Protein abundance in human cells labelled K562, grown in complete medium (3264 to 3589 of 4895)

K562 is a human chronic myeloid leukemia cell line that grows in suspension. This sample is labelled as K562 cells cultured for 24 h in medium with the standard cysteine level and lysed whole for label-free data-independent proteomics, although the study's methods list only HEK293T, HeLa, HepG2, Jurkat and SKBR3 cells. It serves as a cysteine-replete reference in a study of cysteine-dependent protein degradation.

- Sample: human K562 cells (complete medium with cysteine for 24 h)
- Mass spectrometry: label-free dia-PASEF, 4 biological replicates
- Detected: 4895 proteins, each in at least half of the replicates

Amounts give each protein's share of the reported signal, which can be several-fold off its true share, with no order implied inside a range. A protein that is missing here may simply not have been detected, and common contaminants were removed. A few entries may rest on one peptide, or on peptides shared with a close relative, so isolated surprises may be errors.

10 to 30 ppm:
gene	protein
AATF	Protein AATF
ADNP	Activity-dependent neuroprotector homeobox protein
AHDC1	Transcription factor Gibbin
ALMS1	Centrosome-associated protein ALMS1
AMMECR1	Nuclear protein AMMECR1
ANAPC4	Anaphase-promoting complex subunit 4
ANKMY2	Ankyrin repeat and MYND domain-containing protein 2
ANKRD13A	Ankyrin repeat domain-containing protein 13A
ANKS1A	Ankyrin repeat and SAM domain-containing protein 1A
AP1S1	AP-1 complex subunit sigma-1A
AP3M1	AP-3 complex subunit mu-1
APLP2	Amyloid beta precursor like protein 2
APOBEC3C	DNA dC->dU-editing enzyme APOBEC-3C
ARHGEF6	Rho guanine nucleotide exchange factor 6
ATG4A	Cysteine protease ATG4A
ATG7	Ubiquitin-like modifier-activating enzyme ATG7
ATP5MG	ATP synthase F(0) complex subunit g, mitochondrial
ATP6AP1	V-type proton ATPase subunit S1
ATP6V1D	V-type proton ATPase subunit D
AURKA	Aurora kinase A
BCAT2	Branched-chain-amino-acid aminotransferase, mitochondrial
BCL2L12	Bcl-2-like protein 12
BCOR	BCL-6 corepressor
BIRC6	Dual E2 ubiquitin-conjugating enzyme/E3 ubiquitin-protein ligase BIRC6
BNIP1	Vesicle transport protein SEC20
BRAF	Serine/threonine-protein kinase B-raf
C11orf96	Uncharacterized protein C11orf96
C15orf39	Uncharacterized protein C15orf39
C22orf39	Synaptic plasticity regulator PANTS
C2CD2L	Phospholipid transfer protein C2CD2L
CASP6	Caspase-6
CCDC102A	Coiled-coil domain-containing protein 102A
CCDC28A	Coiled-coil domain-containing protein 28A
CCDC47	PAT complex subunit CCDC47
CCDC88A	Girdin
CCND2	G1/S-specific cyclin-D2
CD151	CD151 antigen
CD19	B-lymphocyte antigen CD19
CD99L2	CD99 antigen-like protein 2
CDC123	Translation initiation factor eIF2 assembly protein
CDC42EP2	Cdc42 effector protein 2
CDK5	Cyclin-dependent kinase 5
CDK5RAP2	CDK5 regulatory subunit-associated protein 2
CDKN1C	Cyclin-dependent kinase inhibitor 1C
CENPK	Centromere protein K
CEP192	Centrosomal protein of 192 kDa
CFAP20	Cilia- and flagella-associated protein 20
CFAP97	Cilia- and flagella-associated protein 97
CHCHD7	Coiled-coil-helix-coiled-coil-helix domain-containing protein 7
CHML	Rab proteins geranylgeranyltransferase component A 2
CKAP2L	Cytoskeleton-associated protein 2-like
CLCN7	H(+)/Cl(-) exchange transporter 7
CLPP	ATP-dependent Clp protease proteolytic subunit, mitochondrial
CMIP	C-Maf-inducing protein
COA5	Cytochrome c oxidase assembly factor 5
COG7	Conserved oligomeric Golgi complex subunit 7
COMMD3	COMM domain-containing protein 3
CORO1A	Coronin-1A
CRACR2A	EF-hand calcium-binding domain-containing protein 4B
CRTC3	CREB-regulated transcription coactivator 3
CSNK1A1	Casein kinase I isoform alpha
CSNK2A2	Casein kinase II subunit alpha'
CTSH	Pro-cathepsin H
CUL5	Cullin-5
DAD1	Dolichyl-diphosphooligosaccharide--protein glycosyltransferase subunit DAD1
DARS2	Aspartate--tRNA ligase, mitochondrial
DCP1A	mRNA-decapping enzyme 1A
DCUN1D1	DCN1-like protein 1
DDX54	ATP-dependent RNA helicase DDX54
DHX36	ATP-dependent DNA/RNA helicase DHX36
DIAPH3	Protein diaphanous homolog 3
DIMT1	Dimethyladenosine transferase
DMD	Dystrophin
DNAJA3	DnaJ homolog subfamily A member 3, mitochondrial
DNAJC3	DnaJ homolog subfamily C member 3
DPH5	Diphthine methyl ester synthase
DPM1	Dolichol-phosphate mannosyltransferase subunit 1
DPP7	Dipeptidyl peptidase 2
DUSP12	Dual specificity protein phosphatase 12
DVL2	Segment polarity protein dishevelled homolog DVL-2
DYNLT1	Dynein light chain Tctex-type 1
EHMT1	Histone-lysine N-methyltransferase EHMT1
EIF4EBP3	Eukaryotic translation initiation factor 4E-binding protein 3
ELP1	Elongator complex protein 1
ELP3	Elongator complex protein 3
EML3	Echinoderm microtubule-associated protein-like 3
EPCAM	Epithelial cell adhesion molecule
ERLIN2	Erlin-2
EXOC7	Exocyst complex component 7
EZH2	Histone-lysine N-methyltransferase EZH2
FADS1	Acyl-CoA (8-3)-desaturase
FAM234A	Protein FAM234A
FAM53C	Protein FAM53C
FAM89A	Protein FAM89A
FIS1	Mitochondrial fission 1 protein
FKBP8	Peptidyl-prolyl cis-trans isomerase FKBP8
FOSB	Protein FosB
FRG1	Protein FRG1
GAB1	GRB2-associated-binding protein 1
GALK2	N-acetylgalactosamine kinase
GBF1	Golgi-specific brefeldin A-resistance guanine nucleotide exchange factor 1
GEMIN8	Gem-associated protein 8
GLCCI1	Glucocorticoid-induced transcript 1 protein
GLG1	Golgi apparatus protein 1
GP1BB	Platelet glycoprotein Ib beta chain
GPHN	Gephyrin
GTF2E2	Transcription initiation factor IIE subunit beta
GTF2H2/GTF2H2C	General transcription factor IIH subunit 2
GTF3C2	General transcription factor 3C polypeptide 2
GTF3C3	General transcription factor 3C polypeptide 3
GTPBP1	GTP-binding protein 1
HAX1	HCLS1-associated protein X-1
HIKESHI	Protein Hikeshi
HINT3	Adenosine 5'-monophosphoramidase HINT3
HMCES	Abasic site processing protein HMCES
HOMER1	Homer protein homolog 1
HROB	Homologous recombination OB-fold protein
HSD17B11	Estradiol 17-beta-dehydrogenase 11
IFT20	Intraflagellar transport protein 20 homolog
IRAK4	Interleukin-1 receptor-associated kinase 4
IRF2BPL	Probable E3 ubiquitin-protein ligase IRF2BPL
JMJD1C	Probable JmjC domain-containing histone demethylation protein 2C
KAZN	Kazrin
KEAP1	Kelch-like ECH-associated protein 1
KIF4A	Chromosome-associated kinesin KIF4A
KIFBP	KIF-binding protein
KMT2A	Histone-lysine N-methyltransferase 2A
KTI12	Protein KTI12 homolog
LANCL2	LanC-like protein 2
LATS1	Serine/threonine-protein kinase LATS1
LMTK2	Serine/threonine-protein kinase LMTK2
LRRC40	Leucine-rich repeat-containing protein 40
LYSMD3	LysM and putative peptidoglycan-binding domain-containing protein 3
MAGEB1	Melanoma-associated antigen B1
MAGOHB	Protein mago nashi homolog 2
MAK16	Protein MAK16 homolog
MBOAT7	Membrane-bound acylglycerophosphatidylinositol O-acyltransferase MBOAT7
MCEE	Methylmalonyl-CoA epimerase, mitochondrial
MED7	Mediator of RNA polymerase II transcription subunit 7
MEX3B	RNA-binding protein MEX3B
MFF	Mitochondrial fission factor
MFGE8	Lactadherin
MINDY3	Ubiquitin carboxyl-terminal hydrolase MINDY-3
MKKS	Alternative protein MKKS
MKRN2	E3 ubiquitin-protein ligase makorin-2
MLEC	Malectin
MLLT10	Protein AF-10
MMADHC	Cobalamin trafficking protein CblD
MMS19	MMS19 nucleotide excision repair protein homolog
MNT	Max-binding protein MNT
MOGS	Mannosyl-oligosaccharide glucosidase
MORF4L2	Mortality factor 4-like protein 2
MPRIP	Myosin phosphatase Rho-interacting protein
MRPL17	Large ribosomal subunit protein bL17m
MRPL46	Large ribosomal subunit protein mL46
MRPL55	Large ribosomal subunit protein mL55
MRPS27	Small ribosomal subunit protein mS27
MRPS34	Small ribosomal subunit protein mS34
MRPS7	Small ribosomal subunit protein uS7m
MTHFD1L	Monofunctional C1-tetrahydrofolate synthase, mitochondrial
MUC1	Mucin-1
MVB12A	Multivesicular body subunit 12A
MVK	Mevalonate kinase
NAA25	N-alpha-acetyltransferase 25, NatB auxiliary subunit
NACC1	Nucleus accumbens-associated protein 1
NCAPD2	Condensin complex subunit 1
NCKAP5L	Nck-associated protein 5-like
NDRG1	Protein NDRG1
NDUFB5	NADH dehydrogenase [ubiquinone] 1 beta subcomplex subunit 5, mitochondrial
NDUFS7	NADH dehydrogenase [ubiquinone] iron-sulfur protein 7, mitochondrial
NEDD4L	E3 ubiquitin-protein ligase NEDD4-like
NEFH	Neurofilament heavy polypeptide
NHLRC2	NHL repeat-containing protein 2
NIFK	MKI67 FHA domain-interacting nucleolar phosphoprotein
NIPSNAP3A	Protein NipSnap homolog 3A
NIT1	Deaminated glutathione amidase
NKAPD1	Uncharacterized protein NKAPD1
NKRF	NF-kappa-B-repressing factor
NSL1	Kinetochore-associated protein NSL1 homolog
NT5DC1	5'-nucleotidase domain-containing protein 1
NUBP2	Cytosolic Fe-S cluster assembly factor NUBP2
NUDT1	Oxidized purine nucleoside triphosphate hydrolase
NUDT2	Bis(5'-nucleosyl)-tetraphosphatase [asymmetrical]
NUMBL	Numb-like protein
NUP210	Nuclear pore membrane glycoprotein 210
OPA1	Dynamin-like GTPase OPA1, mitochondrial
OSTC	Oligosaccharyltransferase complex subunit OSTC
PAXBP1	PAX3- and PAX7-binding protein 1
PCYOX1	Prenylcysteine oxidase 1
PDCD2	Programmed cell death protein 2
PDE12	2',5'-phosphodiesterase 12
PDHX	Pyruvate dehydrogenase protein X component, mitochondrial
PDIA5	Protein disulfide-isomerase A5
PELO	Protein pelota homolog
PES1	Pescadillo homolog
PIP4K2A	Phosphatidylinositol 5-phosphate 4-kinase type-2 alpha
PITX1	Pituitary homeobox 1
PLS1	Plastin-1
PMPCA	Mitochondrial-processing peptidase subunit alpha
POFUT1	GDP-fucose protein O-fucosyltransferase 1
POLD2	DNA polymerase delta subunit 2
POLD3	DNA polymerase delta subunit 3
POLR2G	DNA-directed RNA polymerase II subunit RPB7
POLR3F	DNA-directed RNA polymerase III subunit RPC6
PPAN	Suppressor of SWI4 1 homolog
PPIL2	RING-type E3 ubiquitin-protein ligase PPIL2
PPT2	Lysosomal thioesterase PPT2
PRDM2	PR domain zinc finger protein 2
PRPF38A	Pre-mRNA-splicing factor 38A
PRR14L	Protein PRR14L
PTER	N-acetyltaurine hydrolase
PTP4A1	Protein tyrosine phosphatase type IVA 1
PTPN7	Tyrosine-protein phosphatase non-receptor type 7
PURB	Transcriptional regulator protein Pur-beta
QDPR	Dihydropteridine reductase
QSER1	Glutamine and serine-rich protein 1
R3HCC1L	Coiled-coil domain-containing protein R3HCC1L
RAB11FIP4	Rab11 family-interacting protein 4
RAI14	Ankycorbin
RALB	Ras-related protein Ral-B
RANBP10	Ran-binding protein 10
RAP1GAP	Rap1 GTPase-activating protein 1
RAPGEF6	Rap guanine nucleotide exchange factor 6
RBM22	Pre-mRNA-splicing factor RBM22
RESF1	Retroelement silencing factor 1
RHAG	Ammonium transporter Rh type A
RMDN1	Regulator of microtubule dynamics protein 1
RMDN3	Regulator of microtubule dynamics protein 3
RNF20	E3 ubiquitin-protein ligase BRE1A
RNF25	E3 ubiquitin-protein ligase RNF25
ROCK1	Rho-associated protein kinase 1
ROCK2	Rho-associated protein kinase 2
RPAP1	RNA polymerase II-associated protein 1
RPP25L	Ribonuclease P protein subunit p25-like protein
RRM2B	Ribonucleoside-diphosphate reductase subunit M2 B
RRP9	U3 small nucleolar RNA-interacting protein 2
RSU1	Ras suppressor protein 1
RTCA	RNA 3'-terminal phosphate cyclase
SAMD1	Sterile alpha motif domain-containing protein 1
SASS6	Spindle assembly abnormal protein 6 homolog
SATB2	DNA-binding protein SATB2
SBNO1	Protein strawberry notch homolog 1
SCAMP1	Secretory carrier-associated membrane protein 1
SCARB1	Scavenger receptor class B member 1
SCARB2	Lysosome membrane protein 2
SEC24A	Protein transport protein Sec24A
SH2D2A	SH2 domain-containing protein 2A
SH3BP5	SH3 domain-binding protein 5
SHC1	SHC-transforming protein 1
SKA1	SKA complex subunit 1
SLC1A4	Neutral amino acid transporter A
SLC5A3	Sodium/myo-inositol cotransporter
SMAD2	Mothers against decapentaplegic homolog 2
SMARCD2	SWI/SNF-related matrix-associated actin-dependent regulator of chromatin subfamily D member 2
SMCHD1	Structural maintenance of chromosomes flexible hinge domain-containing protein 1
SMIM20	Small integral membrane protein 20
SMTN	Smoothelin
SNCA	Alpha-synuclein
SORT1	Sortilin
SPC25	Kinetochore protein Spc25
SPCS2	Signal peptidase complex subunit 2
SPCS3	Signal peptidase complex subunit 3
SPECC1	Cytospin-B
SPECC1L	Cytospin-A
SRPK1	SRSF protein kinase 1
STK3	Serine/threonine-protein kinase 3
STON2	Stonin-2
STX8	Syntaxin-8
TAB2	TGF-beta-activated kinase 1 and MAP3K7-binding protein 2
TACO1	Translational activator of cytochrome c oxidase 1
TAF12	Transcription initiation factor TFIID subunit 12
TAX1BP3	Tax1-binding protein 3
TBC1D10B	TBC1 domain family member 10B
TBC1D24	TBC1 domain family member 24
TBRG4	FAST kinase domain-containing protein 4
TELO2	Telomere length regulation protein TEL2 homolog
TEX264	Testis-expressed protein 264
TFDP1	Transcription factor Dp-1
TFIP11	Tuftelin-interacting protein 11
THOC5	THO complex subunit 5
TKFC	Triokinase/FMN cyclase
TMED9	Transmembrane emp24 domain-containing protein 9
TMEM109	Voltage-gated monoatomic cation channel TMEM109
TMEM126A	Transmembrane protein 126A
TMEM30A	Cell cycle control protein 50A
TMOD1	Tropomodulin-1
TNFRSF10B	Tumor necrosis factor receptor superfamily member 10B
TNS1	Tensin-1
TRIP4	Activating signal cointegrator 1
TTK	Dual specificity protein kinase TTK
TUT7	Terminal uridylyltransferase 7
UBE2S	Ubiquitin-conjugating enzyme E2 S
UBE2Z	Ubiquitin-conjugating enzyme E2 Z
UBE4A	Ubiquitin conjugation factor E4 A
UBN2	Ubinuclein-2
UQCC6	Ubiquinol-cytochrome c reductase complex assembly factor 6
USP34	Ubiquitin carboxyl-terminal hydrolase 34
USP36	Ubiquitin carboxyl-terminal hydrolase 36
USP39	Ubiquitin carboxyl-terminal hydrolase 39
VAMP4	Vesicle-associated membrane protein 4
VCPIP1	Deubiquitinating protein VCPIP1
VIPAS39	Spermatogenesis-defective protein 39 homolog
VMA21	Vacuolar ATPase assembly integral membrane protein VMA21
WDR36	WD repeat-containing protein 36
WDR4	tRNA (guanine-N(7)-)-methyltransferase non-catalytic subunit WDR4
WDR82	WD repeat-containing protein 82
WRAP53	Telomerase Cajal body protein 1
XRCC4	DNA repair protein XRCC4
YAE1	Protein YAE1 homolog
YIF1B	Protein YIF1B
YPEL5	Protein yippee-like 5
ZFAND1	AN1-type zinc finger protein 1
ZFP36L2	mRNA decay activator protein ZFP36L2
ZKSCAN4	Zinc finger protein with KRAB and SCAN domains 4
ZMPSTE24	CAAX prenyl protease 1 homolog
ZMYM3	Zinc finger MYM-type protein 3
ZMYM4	Zinc finger MYM-type protein 4
ZNF184	Zinc finger protein 184
ZNF280A	Zinc finger protein 280A
ZNF316	Zinc finger protein 316
ZNF385A	Zinc finger protein 385A
ZNF470	Zinc finger protein 470
ZNF598	E3 ubiquitin-protein ligase ZNF598
ZNF672	Zinc finger protein 672
ZNHIT6	Box C/D snoRNA protein 1
ZNRF2	E3 ubiquitin-protein ligase ZNRF2